# Prrc2c – Proline-rich coiled-coil 2C, Rattus norvegicus

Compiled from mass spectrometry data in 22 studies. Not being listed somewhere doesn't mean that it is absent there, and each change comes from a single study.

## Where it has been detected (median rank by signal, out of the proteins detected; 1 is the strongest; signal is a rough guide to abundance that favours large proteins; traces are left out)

neurointermediate lobe of pituitary: no. 630 of 7000 (1 study)
R28 cells: no. 610 of 4200 (1 study)
lung: no. 2300 of 7600 (2 studies, 2200 to 2500)
right atrium: no. 2000 of 5700 (1 study)
NR8383 cells: no. 2100 of 6000 (1 study)
left atrium: no. 2100 of 5600 (1 study)
left ventricle: no. 2000 of 5400 (1 study)
spinal cord: no. 2300 of 6700 (2 studies, 420 to 4200)
INS-1E cells: no. 2300 of 6300 (2 studies, 1100 to 3500)
submandibular gland: no. 2000 of 4700 (1 study)
right ventricle: no. 2200 of 5300 (1 study)
PC12 cells: no. 2000 of 3900 (1 study)
atrial cardiomyocytes: no. 2200 of 4400 (1 study)
skeletal muscle: no. 2100 of 3400 (1 study)
bone marrow mesenchymal stromal cells: no. 3200 of 7300 (1 study)
heart: no. 2700 of 4600 (3 studies, 1400 to 2900)
kidney: no. 3200 of 6200 (2 studies, 3100 to 3300)
cerebellum molecular layer: no. 3000 of 5100 (1 study)
trigeminal ganglion: no. 3000 of 4800 (1 study)
glomerulus: no. 3600 of 6200 (1 study)
testis: no. 3400 of 5600 (1 study)
cerebellar white matter: no. 3200 of 4900 (1 study)
kidney tubules: no. 3800 of 5900 (1 study)

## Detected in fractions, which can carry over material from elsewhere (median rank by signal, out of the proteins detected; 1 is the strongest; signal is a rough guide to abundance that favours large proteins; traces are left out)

INS-1E cells, membranes: no. 2200 of 9300 (1 study)

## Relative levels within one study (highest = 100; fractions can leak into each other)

fractions of INS-1E cells: membranes 100, whole 53, nucleus 51, cytoplasm 38

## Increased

frontal cortex of 30-week-old rats; spontaneously hypertensive vs Wistar Kyoto rats, both 30 weeks old: 1.6-fold (n=4)

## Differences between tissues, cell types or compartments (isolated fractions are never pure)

femoral bone tissue of rats; defect callus with scaffold vs contralateral bone, diabetic rats, 21 days: 2-fold higher (n=4)
Rattus norvegicus INS-1E cells; cytoplasm vs total lysate: 1.8-fold lower (n=3)
Rattus norvegicus INS-1E cells; membrane fraction vs total lysate: 1.5-fold higher (n=3)
Rattus norvegicus; leg muscle vs kidney: 2.1-fold higher (n=4)